== PE 20:4_20:4 ==

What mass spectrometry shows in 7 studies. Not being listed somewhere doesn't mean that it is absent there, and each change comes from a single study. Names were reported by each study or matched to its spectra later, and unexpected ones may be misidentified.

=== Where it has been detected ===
tongue (Homo sapiens)	1 study
Hep3B cells (Homo sapiens)	1 study
dorsolateral prefrontal cortex (Homo sapiens)	1 study
blood plasma (Mus musculus)	1 study
bone marrow-derived macrophages (Mus musculus)	1 study
optic chiasm (Xenopus laevis)	1 study
optic tectum (Xenopus laevis)	1 study

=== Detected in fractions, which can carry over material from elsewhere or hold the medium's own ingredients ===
skeletal muscle, mitochondria (Mus musculus)	1 study